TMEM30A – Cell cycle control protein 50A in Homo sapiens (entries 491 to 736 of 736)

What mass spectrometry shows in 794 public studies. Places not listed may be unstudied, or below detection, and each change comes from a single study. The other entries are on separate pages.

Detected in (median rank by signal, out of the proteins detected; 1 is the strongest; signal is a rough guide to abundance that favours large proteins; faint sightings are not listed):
  A549 cells (Homo sapiens with Influenza A virus): no. 5500 of 8800 (2 studies, 5200 to 5900)
  MCF7 and T47D cells: no. 5100 of 7400 (1 study)
  LS1034 cells: no. 5400 of 7900 (1 study)

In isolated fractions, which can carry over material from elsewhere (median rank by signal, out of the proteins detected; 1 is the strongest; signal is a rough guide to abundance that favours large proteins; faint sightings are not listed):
  T128 cells, cell surface: no. 81 of 2800 (1 study)
  CD138+ myeloma plasma cells, cell surface: no. 41 of 510 (1 study)
  TOM-1 cells, cell surface: no. 100 of 2300 (1 study)
  SEM cells, cell surface: no. 110 of 2400 (1 study)
  Ewing sarcoma xenograft tumors, plasma membrane (Homo sapiens with Mus musculus): no. 120 of 1800 (1 study)
  B-ALL cell lines, cell surface: no. 80 of 750 (1 study)
  BEL-1 cells, cell surface: no. 150 of 2300 (1 study)
  SUP-B15 cells, cell surface: no. 160 of 2300 (1 study)
  myeloma cell lines, cell surface: no. 95 of 850 (1 study)
  KOPN-8 cells, cell surface: no. 160 of 2100 (1 study)
  REH cells, cell surface: no. 180 of 2300 (1 study)
  THP-1 cells, cell surface: no. 92 of 540 (1 study)
  AMO-1 cells, cell surface: no. 220 of 2600 (3 studies, 160 to 460)
  HF-TERT fibroblasts, cell surface (Homo sapiens with human cytomegalovirus): no. 180 of 1700 (1 study)
  L363 cells, cell surface: no. 250 of 3000 (1 study)
  B cells, cell surface: no. 90 of 380 (1 study)
  LS1034 cells, culture medium: no. 370 of 5700 (1 study)
  B cells, cell surface (Homo sapiens with Human gammaherpesvirus 4): no. 100 of 410 (1 study)
  BV-173 cells, cell surface: no. 260 of 2500 (1 study)
  pancreatic stellate cells, cell surface: no. 220 of 1800 (1 study)
  monocytes, cell surface: no. 120 of 500 (1 study)
  EBV B lymphoblastoid cells, cell surface: no. 300 of 2700 (1 study)
  RS4;11 cells, cell surface: no. 300 of 2600 (1 study)
  RPMI 8226 cells, cell surface: no. 320 of 2900 (2 studies, 270 to 380)
  ARH-77 cells, cell surface: no. 300 of 2500 (1 study)
  SH-SY5Y cells, cell surface: no. 360 of 2300 (1 study)
  myeloma plasma cells, cell surface: no. 350 of 2000 (1 study)
  ARPE-19 cells, early endosomes: no. 410 of 2600 (1 study)
  plasma cells, cell surface: no. 510 of 3500 (1 study)
  amniotic fluid, extracellular vesicles: no. 560 of 4100 (2 studies, 320 to 800)
  substantia nigra, synaptosomes: no. 290 of 1100 (1 study)
  A549 cells, late endosomes (Homo sapiens with Influenza A virus): no. 760 of 7200 (1 study)
  SW480 cells, culture medium: no. 640 of 5100 (1 study)
  A549 cells, early endosomes (Homo sapiens with Influenza A virus): no. 780 of 7400 (1 study)
  induced pluripotent stem cells, mitochondria-enriched membranes: no. 540 of 3300 (1 study)
  PLB-985 cells, extracellular vesicles (Homo sapiens with Aspergillus fumigatus): no. 370 of 1500 (1 study)
  MIA PaCa-2 cells, cell surface: no. 350 of 1300 (1 study)
  ARPE-19 cells, late endosomes: no. 480 of 2400 (1 study)
  PLB-985 cells, extracellular vesicles: no. 390 of 1500 (1 study)
  SH-SY5Y cells, plasma membrane: no. 740 of 4600 (1 study)
  foreskin fibroblasts, nucleus: no. 740 of 4500 (1 study)
  HEK293T cells, extracellular vesicles: no. 720 of 4200 (1 study)
  MM.1S cells, cell surface: no. 600 of 2900 (1 study)
  pancreatic cancer cell lines, cell surface: no. 670 of 3600 (1 study)
  retinal pigment epithelium, mitochondria-enriched fraction: no. 730 of 4100 (1 study)
  NBL-S cells, plasma membrane: no. 800 of 4800 (1 study)
  K562 cells, lysosomes: no. 710 of 3700 (1 study)
  N/TERT keratinocytes, cell surface: no. 620 of 2800 (1 study)
  neuroblastoma xenograft, plasma membrane: no. 770 of 4300 (1 study)
  HEK293T cells, lysosomes: no. 620 of 2700 (1 study)
  Caco-2 cells, membranes: no. 620 of 2600 (1 study)
  K562 cells, lysosomal insoluble fraction: no. 740 of 3600 (1 study)
  hippocampus, RIPA buffer extract: no. 800 of 4200 (1 study)
  brain white matter, myelin: no. 840 of 4600 (1 study)
  DOK cells, migrasomes: no. 600 of 2300 (1 study)
  MRC-5 cells, membranes: no. 690 of 2800 (1 study)
  Kelly cells, plasma membrane: no. 760 of 3400 (1 study)
  myoblasts, membranes: no. 720 of 3000 (1 study)
  glioblastoma cells, mitochondria-associated membranes: no. 1100 of 7500 (1 study)
  IMR-5 cells, plasma membrane: no. 900 of 4500 (1 study)
  seminal plasma, extracellular vesicles: no. 650 of 2200 (1 study)
  HEK293T cells, REEP5-positive ER membrane vesicles: no. 830 of 3700 (1 study)
  SK-N-AS cells, plasma membrane: no. 940 of 4400 (1 study)
  angular gyrus, Sarkosyl-soluble fraction: no. 950 of 4000 (1 study)
  P493-6 cells, membranes: no. 790 of 2700 (1 study)
  angular gyrus, sarkosyl-insoluble fraction: no. 1400 of 7500 (1 study)
  iPSC-derived motor neurons, synaptosomes: no. 940 of 3300 (1 study)
  vascular smooth muscle cells, extracellular vesicles: no. 1000 of 3900 (1 study)
  NGP cells, plasma membrane: no. 1300 of 5500 (1 study)
  HCT116 cells, membranes: no. 1100 of 3800 (1 study)
  SK-N-BE(2)-C cells, plasma membrane: no. 1300 of 4900 (1 study)
  retina, RIPA buffer extract: no. 1300 of 4600 (1 study)
  IMR-90 cells, insoluble fraction: no. 1700 of 7300 (1 study)
  spinal cord, synaptoneurosomes: no. 1500 of 5500 (1 study)
  cerebral cortex, synaptoneurosomes: no. 1600 of 5400 (1 study)
  IMR-90 cells, soluble fraction: no. 1900 of 7100 (1 study)

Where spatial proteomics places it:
  plasma membrane: MRC-5 cells, HFFF2 cells, U2OS cells, HEK293 cells, A549 cells

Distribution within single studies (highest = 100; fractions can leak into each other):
  hCMEC/D3 cells plasma membrane 100, HBMEC/ciB cells plasma membrane 70, hCMEC/D3 cells crude membranes 64, HBMEC/ciB cells crude membranes 45
  BT-549 cells 100, HCC1187 cells 77, HCC70 cells 72, HCC1937 cells 69, down to LCC2 cells 51
  MDA-MB-231 cells 100, BT-549 cells 83, SUM185PE cells 59, MDA-MB-468 cells 59, down to MDA-MB-453 cells 46
  TOM-1 cells cell surface 100, SEM cells cell surface 80, SUP-B15 cells cell surface 46, REH cells cell surface 45, down to RS4;11 cells cell surface 16
  OCI-AML2 cells 100, Mono-Mac-6 cells 84, PL-21 cells 80, OCI-AML3 cells 78, down to KG-1 cells 33
  SK-MEL-1 cells 100, SH-4 cells 61, A375 cells 53, G-361 cells 52, down to SK-MEL-3 cells 43
  COR-L24 cells 100, TT cells 80, SU.86.86 cells 57, KYSE-270 cells 38
  Caco-2 cells membranes 100, PNT2 cells membranes 30
  stromal vascular fraction 100, white adipose tissue 61, adipocytes 39
  SNU-387 cells 100, HLE cells 71, Huh7 cells 67, Hep3B cells 64, down to HepG2 cells 41
  NCI-H1975 cells 100, NCI-H2030 cells 88, K562 cells 74, A431 cells 74, down to MCF7 cells 37
  PANC-1 cells 100, SW1990 cells 93, HPAC cells 74, AsPC-1 cells 64, down to Panc 10.05 cells 29
  GIN31 cells 100, astrocytes 77, GIN8 cells 47, GIN28 cells 38
  GIN31 cells membranes 100, astrocytes membranes 55, GIN8 cells membranes 53, GIN28 cells membranes 29
  OVSAHO cells 100, JHOC-5 cells 71, SK-OV-3 cells 69, CaOV3 cells 67, down to KURAMOCHI cells 37
  NOMO-1 cells 100, K562 cells 31, MOLM-16 cells 26
  MDA-MB-231 cells 100, BT-549 cells 88, MCF10A cells 30
  fractions of HEK293T cells: REEP5-positive ER membrane vesicles 100, microsomes 27, whole 13
  fractions of HEK293T cells: SEC61b-positive ER membrane vesicles 100, microsomes 35, whole 21
  fractions of MDA-MB-231 cells: motile vesicles 100, blebbisomes 68, large extracellular vesicles 52, small extracellular vesicles 36

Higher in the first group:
  PeS-9 (4 µM, 48 h) vs DMSO vehicle — human 22Rv1 prostate cancer cells — quantified only in PeS-9 48 h (n=3)
  24 h after induction vs uninduced, both DMSO vehicle — chromatin fraction of human BLaER1 cells — 1.7x (n=3)
  BT-549 triple-negative breast cancer cells vs non-tumorigenic MCF-10A cells — human BT-549 breast cancer cells vs human MCF-10A breast epithelial cells — 3x (n=9)
  1% O2 vs 20% O2 for 7 days — primary human coronary artery endothelial cells cultured for 7 days — 1.8x (n=5)
  cortical organoids (IDMA medium) vs undifferentiated iPSCs — 10-week cortical organoids differentiated from human induced pluripotent stem cells vs human induced pluripotent stem cells (UCLiOO017-A-1 line) — 3.9x (n=3)
  cortical organoids (BrainPhys medium) vs undifferentiated iPSCs — 10-week cortical organoids differentiated from human induced pluripotent stem cells vs human induced pluripotent stem cells (UCLiOO017-A-1 line) — 3.7x (n=3)
  Torin plus ATR inhibitor vs Torin alone — cultured human cells (FamC set) — 1.3x (n=4)
  STM METTL3 inhibitor vs DMSO — cultured human cells — 1.3x (n=4)
  14 days of differentiation (PBS) vs undifferentiated — human neural stem cells differentiated in culture for 14 days vs human neural stem cells in culture — 2.1x (n=3)
  embryoid body differentiation vs undifferentiated stem cells — embryoid bodies differentiated from human HS980 embryonic stem cells vs human HS980 embryonic stem cells — 1.5x (n=3)
  5 µM FRB44 vs untreated — patient-derived GNS166 glioma stem cells cultured as adherent neural stem cell cultures — 1.7x (n=4)
  5 µM FRB56 vs untreated — patient-derived GNS166 glioma stem cells cultured as adherent neural stem cell cultures — 1.8x (n=4)
  chloroquine vs untreated — human Hap1 cells — 1.5x (n=2)
  chloroquine vs untreated, both DDI2 knockout — human Hap1 cells — 1.6x (n=2)
  MG132 vs DMSO in cysteine-free medium — human HEK293T cells — 1.8x (n=4)
  MG132 (from 2 h after infection) vs no MG132, in vaccinia virus infection at 12 h — human HFFF-TERT fibroblasts — 1.9x (n=3)
  Torin2 (24 h) vs DMSO — human HMC3 microglial cells — 1.6x (n=3)
  10 mM FAC vs untreated — human Huh7 hepatoma cells — 1.7x (n=4)
  induced hepatocytes vs iPSCs, both control — induced hepatocytes differentiated from human iPSCs in culture vs human induced pluripotent stem cells — 1.8x (n=5)
  Ngn2-induced neurons (18 days) vs hiPSCs — human hiPSC-derived Ngn2-induced neurons vs human hiPSCs — 3.4x (n=2)
  day 8 vs day 0 of neuronal differentiation — H9 human embryonic stem cells differentiating into induced neurons by NGN2 induction — 1.5x (n=2)
  day 10 vs day 0 of neuronal differentiation — H9 human embryonic stem cells differentiating into induced neurons by NGN2 induction — 2.7x (n=2)
  ATG12 knockout vs wild type — day-12 induced neurons derived from human H9 embryonic stem cells — 1.5x (n=3)
  9 days of differentiation vs undifferentiated iPSCs — human iPSC-derived NGN2-induced glial-free excitatory neurons (igNeurons) differentiated from iPSCs — 5.7x (n=3)
  day 40 neurons vs undifferentiated iPSCs — human iPSC-derived NGN2-induced glial-free excitatory neurons (igNeurons) differentiated from iPSCs — 5x (n=3)
  day 7 of neuronal induction vs undifferentiated iPSCs — human iPSC-derived cells carrying doxycycline-inducible NGN2, cultured feeder-free — 2.4x (n=3)
  day 14 of neuronal induction vs undifferentiated iPSCs — human iPSC-derived cells carrying doxycycline-inducible NGN2, cultured feeder-free — 4x (n=3)
  day 60 vs day 5 of maturation, cTnC D65A mutant — human iPSC-derived cardiomyocytes — 2.6x (n=3)
  day 7 of neuronal differentiation vs undifferentiated iPSCs — human KOLF2.1J iPSCs differentiated into neurons in culture — 2.3x (n=5)
  day 10 of neuronal differentiation vs undifferentiated iPSCs — human KOLF2.1J iPSCs differentiated into neurons in culture — 3.1x (n=5)
  day 14 of neuronal differentiation vs undifferentiated iPSCs — human KOLF2.1J iPSCs differentiated into neurons in culture — 3.9x (n=5)
  day 21 of neuronal differentiation vs undifferentiated iPSCs — human KOLF2.1J iPSCs differentiated into neurons in culture — 5x (n=5)
  day 28 of neuronal differentiation vs undifferentiated iPSCs — human KOLF2.1J iPSCs differentiated into neurons in culture — 5x (n=5)
  day 3 vs day 0 of doxycycline-induced NGN3 differentiation — human NGN3-inducible iPSC-derived neurons (NGN3m line) differentiated in culture — 1.5x (n=3)
  day 5 vs day 0 of doxycycline-induced NGN3 differentiation — human NGN3-inducible iPSC-derived neurons (NGN3m line) differentiated in culture — 2.2x (n=3)
  day 11 of differentiation vs day 0 iPSCs — human Ff-I01 iPSCs differentiated into hepatocyte-like cells in 2D culture — 1.6x (n=3)
  day 13 of differentiation vs day 0 iPSCs — human Ff-I01 iPSCs differentiated into hepatocyte-like cells in 2D culture — 2.4x (n=3)
  day 17 of differentiation vs day 0 iPSCs — human Ff-I01 iPSCs differentiated into hepatocyte-like cells in 2D culture — 2.9x (n=2)
  day 21 of differentiation vs day 0 iPSCs — human Ff-I01 iPSCs differentiated into hepatocyte-like cells in 2D culture — 2.3x (n=3)
  day 15 of differentiation vs day 0, wild type — human LUHMES cells differentiated towards neurons in culture — 4.9x (n=3)
  long-term estrogen-deprived (LTED) cells in their own estrogen-free medium vs parental cells in normal medium — human MCF7 breast cancer cells — 1.5x (n=3)
  tamoxifen-resistant (TAMR) cells with 4-hydroxytamoxifen vs parental cells in normal medium — human MCF7 breast cancer cells — 1.6x (n=3)
  long-term estrogen deprivation vs parental regular medium — human MCF7 breast cancer cells — 1.6x (n=3)
  palbociclib (7 days) vs DMSO, in serum-containing medium — human MDA-MB-231 breast cancer cells — 1.4x (n=2)
  MDA-MB-231 triple-negative breast cancer cells vs non-tumorigenic MCF-10A cells — human MDA-MB-231 breast cancer cells vs human MCF-10A breast epithelial cells — 3.3x (n=9)
  RMC-7977 (168 h) vs DMSO — human PANC-1 pancreatic cancer cells — 1.7x (n=3)
  5 uM brequinar (24 h) vs DMSO — human PaTu-8988T pancreatic cancer cells — 1.4x (n=3)
  retinoic acid in 10% FBS for 6 days vs undifferentiated — human SH-SY5Y neuroblastoma cells — 1.8x (n=3)
  CDS2 knockout vs control sgRNA — human SK-MEL-2 melanoma cells — 1.5x (n=4)
  periprosthetic joint infection vs non-infectious arthroplasty failure — sonicate fluid from arthroplasty components removed at revision surgery from people — 2.6x (n=24)
  FB23-2 (8 µM, 24 h) vs DMSO — patient-derived SU-DIPGXIII diffuse midline glioma cells — 2x (n=3)
  chloroquine vs untreated, both in MAP1LC3B knockout — small extracellular vesicles from human triple-negative breast cancer cells — 1.5x (n=2)
  U266 EVs vs MM.1s EVs — extracellular vesicles from human U266 multiple myeloma cells vs extracellular vesicles from human MM.1s multiple myeloma cells — 4.5x (n=3)
  CPSF6 knockdown vs non-silencing control, both at 39 °C — human U-2 OS osteosarcoma cells — 1.5x (n=4)
  TBXT-inhibiting DARPin D4 vs control DARPin E3_5, both with non-targeting sgRNA — human UM-Chor1 chordoma cells expressing Cas9 — 2.2x (n=3)
  TBXT-inhibiting DARPin D4 vs control DARPin E3_5, both with IGFBP3 knockout — human UM-Chor1 chordoma cells expressing Cas9 — 1.7x (n=3)

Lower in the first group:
  influenza A virus infection (18 h) vs mock — human A549 cells — 1.9x (n=3)
  PRDX6 knockdown vs control siRNA — human A549 lung carcinoma cells — 1.6x (n=3)
  SARS-CoV-2 infection (24 h) vs mock — human Calu-3 cells — 1.8x (n=3)
  120 days of differentiation vs undifferentiated stem cells — human neocortex-derived neuroepithelial stem cell cultures — 1.9x (n=2)
  indisulam (24 h) vs DMSO — human HCT116 cells — 1.8x (n=6)
  heat shock vs control — crude chromatin fraction of human HEK293 cells — 1.5x (n=3)
  MARCHF6 knockout vs non-targeting control — human HEK293T cells — 1.4x (n=3)
  HNF4A DNA-binding domain deletion vs wild type, at day 16 — immature hepatocytes (day 16 of differentiation) derived from human embryonic stem cells — 1.5x (n=4)
  diclofenac plus interleukin-6 vs interleukin-6 alone — human HepG2 hepatoma cells — 1.5x (n=3)
  diclofenac vs DMSO vehicle — human HepG2 hepatoma cells — 1.5x (n=3)
  Zika virus infection vs mock, in empty-vector control cells — human Huh7.5 hepatoma cells transduced with lentivirus — 2.7x (n=4)
  day 1 vs day 0 of neuronal differentiation — H9 human embryonic stem cells differentiating into induced neurons by NGN2 induction — 1.5x (n=2)
  day 2 vs day 0 of neuronal differentiation — H9 human embryonic stem cells differentiating into induced neurons by NGN2 induction — 1.7x (n=2)
  day 4 vs day 0 of neuronal differentiation — H9 human embryonic stem cells differentiating into induced neurons by NGN2 induction — 1.5x (n=2)
  day 6 vs day 0 of neuronal differentiation — H9 human embryonic stem cells differentiating into induced neurons by NGN2 induction — 1.3x (n=2)
  iPSC 201B7 vs parental dermal fibroblasts — human induced pluripotent stem cells 201B7 vs human dermal fibroblasts HDF1388 in culture — 1.8x (n=3)
  passage 0 vs day 17 of differentiation — human induced pluripotent stem cells differentiated into keratinocytes in culture — 1.5x (n=5)
  day 4 of differentiation vs day 0 iPSCs — human Ff-I01 iPSCs differentiated into hepatocyte-like cells in 2D culture — 1.6x (n=2)
  day 34 vs day 22 of differentiation — kidney organoids differentiated from human induced pluripotent stem cells — 2.4x (n=3)
  hepatocellular carcinoma tumor vs adjacent non-tumor tissue — liver tissue from patients with hepatocellular carcinoma — 1.9x (n=124)
  Melbourne Medium vs conventional DMEM, both in 2D culture — human MDA-MB-231 breast cancer cells — 1.8x (n=4)
  M1 polarization (LPS + IFN-gamma) vs M2 polarization (IL-4 + IL-13) — in vitro polarized macrophages derived from blood monocytes of healthy donors — 1.6x (n=3)
  day 120 vs day 40 in hSYN1::dTomato+ neurons — hSYN1::dTomato-positive cells FACS-sorted from telencephalic organoids grown from human H9 dual reporter stem cells — 1.4x (n=3)
  radioresistant OE33R vs parental radiosensitive OE33P — human OE33 oesophageal adenocarcinoma cells — 1.6x (n=4)
  MEK inhibitor (72 h) vs DMSO — human high-grade serous ovarian cancer cells — 1.9x (n=3)
  48 h after enzymatic dissociation vs undissociated monolayer — human induced pluripotent stem cell-derived retinal pigment epithelium monolayers — 1.4x (n=3)
  primary ciliary dyskinesia vs cystic fibrosis before therapy — sputum of adults and adolescents — 1.8x (n=29)
  Semliki Forest virus infection vs mock — human THP-1 cells — 2.2x (n=4)
  laminar vs oscillatory shear stress — human umbilical vein endothelial cells (HUVEC) cultured under flow or static conditions — 1.6x (n=4)
  etoposide-resistant WERI-ETOR vs parental WERI-RB1 — human WERI-RB1 retinoblastoma cells — 1.7x (n=5)

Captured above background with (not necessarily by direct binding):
  HA-SARS-CoV-2 ORF3 pull-down vs control pull-down — anti-HA pull-downs from human A549 cells expressing HA-tagged viral proteins — quantified only in SARS2 ORF3 (n=4)
  biotin-labelled surface pull-down vs no-biotin control — surface-biotinylated proteins from immortalized human astrocyte cell line — quantified only in Astro biotin (n=3)
  anti-PD-L1 proximity biotinylation pull-down vs IgG1 isotype control — streptavidin pull-downs of surface proximity-biotinylated proteins from human BLM melanoma cells — 3.3x (n=3)
  CD47 pull-down vs control vector — anti-HA pull-downs from human glioblastoma cells — quantified only in CD47 full length (n=3)
  HA lysosome IP vs FLAG control IP, both mepazine-treated — lysosome immunoprecipitates (LysoIP, HA-tagged) from patient-derived glioblastoma stem-like cells vs FLAG-tag control immunoprecipitates from patient-derived glioblastoma stem-like cells — 2.5x (n=4)
  APEX2-CFTR WT pull-down vs non-transfected cells — streptavidin pull-downs of biotinylated proteins from human HEK293 cells — quantified only in APEX2-CFTR WT (n=3)
  SLC12A6 pull-down vs GFP-SH control pull-down — Strep-Tactin pull-downs from human HEK293 cells with doxycycline-induced tagged protein expression — 6.6x (n=2)
  SLC6A8 wild-type pull-down vs GFP alone — Strep-Tactin pull-downs from human HEK293 Jump-In cells expressing Strep-HA tagged bait — 9x (n=2)
  EGFP-MAST1 truncation mast27 pull-down vs EGFP alone — GFP-Trap pull-downs from human HEK293 cells overexpressing EGFP-tagged constructs — 14x (n=3)
  EGFP-MAST1 truncation mast116 pull-down vs EGFP alone — GFP-Trap pull-downs from human HEK293 cells overexpressing EGFP-tagged constructs — 11x (n=3)
  EGFP-MAST1 truncation mast168 pull-down vs EGFP alone — GFP-Trap pull-downs from human HEK293 cells overexpressing EGFP-tagged constructs — 11x (n=3)
  ALFA-calnexin pull-down vs empty vector pull-down — anti-ALFA pull-downs from human HEK293T CNX knockout cells — quantified only in ALFA-CNX (n=3)
  TMEM192-3xHA vs TMEM192-2xFLAG IP, in TECPR2 mutant cells — lysosome immunoprecipitations from human 293T cells expressing tagged TMEM192 — 3.8x (n=4)
  biotinylated glycoproteins vs non-biotinylated background, parental cells — cell surface of human 293T cells — 64x (n=4)
  biotinylated glycoproteins vs non-biotinylated background, TECPR2 mutant cells — cell surface of human 293T cells — 61x (n=4)
  endosome APEX2 (2xFYVE) vs cytosolic APEX2 (NES) — streptavidin pull-downs of APEX2-biotinylated proteins from human HEK293T cells — 2.9x (n=3)
  lysosomal APEX2 (LAMP1) vs cytosolic APEX2 (NES) — streptavidin pull-downs of APEX2-biotinylated proteins from human HEK293T cells — 6.2x (n=3)
  late endosome/lysosome APEX2 (LAMTOR1) vs cytosolic APEX2 (NES) — streptavidin pull-downs of APEX2-biotinylated proteins from human HEK293T cells — 3.8x (n=3)
  PLD3-FLAG pull-down vs untagged PLD3 control — anti-FLAG pull-downs from human HEK293T cells co-expressing PLD3 and FICD — quantified only in PLD3-FLAG bait (n=3)
  TurboID-TMEM120A vs TurboID-NES — streptavidin pull-downs from ER membrane fractions of human HEK293T cells treated with oleic acid — 4.5x (n=3)
  TLR7 probe vs IgG control — streptavidin pull-downs of cell-surface proximity-labelled human MEL562 melanoma cells — 24x (n=3)
  galectin-9 IP vs isotype IgG IP — anti-galectin-9 immunoprecipitates from human monocyte-derived dendritic cells vs anti-IgG isotype control immunoprecipitates from human monocyte-derived dendritic cells — quantified only in Gal9 IP (n=3)
  Ac4GalNAz-labelled pull-down vs vehicle (DMSO) pull-down — streptavidin pull-downs of newly synthesized extracellular matrix proteins from human NCI-H358 lung carcinoma cells grown in decellularized rat lung scaffolds — quantified only in scaffold Ac4GalNAz (n=3)
  endocytosed biotinylated capture vs control capture, hypoxia — streptavidin pull-downs from patient-derived glioblastoma culture U3047MG — 12x (n=3)
  surface-biotinylated capture vs control capture, hypoxia — streptavidin pull-downs from patient-derived glioblastoma culture U3017MG — 6.1x (n=3)
  endocytosed biotinylated capture vs control capture, hypoxia — streptavidin pull-downs from patient-derived glioblastoma culture U3017MG — 4.8x (n=3)
  surface biotinylation pull-down vs non-biotinylated control — KMT2A-rearranged B-cell precursor acute lymphoblastic leukemia patient-derived xenograft cells isolated from spleens of NSG mice — quantified only in Biotinylated (n=11)
  basolateral biotinylated pull-down vs non-biotinylated background — NeutrAvidin pull-downs from polarized human T84 cell monolayers on transwell inserts — 2.1x (n=4)
  biotin-labelled surface pull-down vs no-biotin control — surface-biotinylated proteins from human U-87 MG glioblastoma cells — quantified only in U87 biotin (n=3)
  surface-biotinylated capture vs control capture, normoxia — streptavidin pull-downs from human U87MG glioma cells — quantified only in Surface normoxia (n=3)
  surface-biotinylated capture vs control capture, hypoxia — streptavidin pull-downs from human U87MG glioma cells — 5.2x (n=3)
  endocytosed biotinylated capture vs control capture, normoxia — streptavidin pull-downs from human U87MG glioma cells — quantified only in Endocytosed normoxia (n=3)
  endocytosed biotinylated capture vs control capture, hypoxia — streptavidin pull-downs from human U87MG glioma cells — 9.5x (n=3)

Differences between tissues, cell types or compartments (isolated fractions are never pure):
  primary adipocytes vs stromal vascular fraction — Homo sapiens — 2.2x lower (n=7)
  blood outgrowth endothelial cells vs umbilical vein endothelial cells, both untreated — Homo sapiens — 1.9x higher (n=3)
  density fraction 4 (endo-lysosomal-enriched EVs) vs fraction 1 (plasma membrane-enriched EVs) — extracellular vesicles isolated by density gradient from postmortem brain tissue of individuals with Alzheimer's disease — 1.6x higher (n=8)
  membrane/organelle fraction vs cytosol, resting cells — Homo sapiens CD4+ T cells — 3.4x higher (n=3)
  isolated cerebral vessels vs bulk cortical tissue — cortical brain tissue of healthy adult humans — 1.7x lower (n=4)
  heavy EVs vs small EVs — conditioned medium of human DiFi colorectal cancer cells grown in a 3D hollow-fiber bioreactor — 3.4x higher (n=4)
  fibroblasts vs iPSCs — Homo sapiens — 1.3x higher (n=3)
  nuclear vs cytoplasmic fraction, mock-infected — Homo sapiens foreskin fibroblasts — 4x higher (n=3)
  microsomes vs cell lysate — human HEK293T cells expressing cleavable epitope-tagged REEP5 — 2x higher (n=3)
  HT-29 cells vs iPSCs — Homo sapiens — 1.6x higher (n=3)
  hiPS cells vs HEK293 cells, both carrying inducible KRAB-dCas9 — Homo sapiens — 2.8x higher (n=3)
  KURAMOCHI vs OVSAHO cells — Homo sapiens — 2.6x lower (n=6)
  KURAMOCHI vs CAOV3 cells — Homo sapiens — 1.7x lower (n=6)
  MoVes vs small EVs — extracellular vesicles from human MDA-MB-231 breast cancer cells — 2.9x higher (n=3)
  hSYN1::dTomato+ neurons vs SOX2::EGFP+ progenitors at day 40 — Homo sapiens — 1.5x higher (n=3)
  islets vs exocrine tissue, non-pregnant — Homo sapiens — 2.1x higher (n=6)
  large EVs vs small EVs, both from non-demented controls — Homo sapiens prefrontal cortex — 4x lower (n=3, technical repeats)
  small extracellular vesicles vs cell lysate — human SW480 colorectal cancer cells — quantified only in SW480 sEV (n=3)
  small extracellular vesicles vs cell lysate — human SW620 colorectal cancer cells — quantified only in SW620 sEV (n=3)
  large extracellular vesicles vs cell lysate — human SW620 colorectal cancer cells — quantified only in SW620 lEV (n=3)
  whole adipose tissue vs stromal vascular fraction — Homo sapiens — 1.6x lower (n=7)
  white matter vs cortex in control brain — laser-microdissected formalin-fixed post-mortem human brain tissue — 2.9x lower (n=3)

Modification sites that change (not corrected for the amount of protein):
  K24 ubiquitination (GlyGly-Lys) (Q9NV96): SARS-CoV-2 infection (24 h) vs mock — human A549-ACE2 cells — 1.8x higher (n=4)
  K24 ubiquitination (diGly remnant on lysine) (Q9NV96): CCNF knockout vs wild type — human SH-SY5Y cells — 1.7x higher (n=4)
  T360 phosphorylation (Q9NV96): DYRK1A(WT)-SFB overexpression vs parental — human RPE-1 retinal pigment epithelial cells — 1.7x higher (n=4)
  T360 phosphorylation (Q9NV96): kinase-dead DYRK1A(K188R)-SFB vs wild-type DYRK1A-SFB overexpression — human RPE-1 retinal pigment epithelial cells — 1.9x lower (n=4)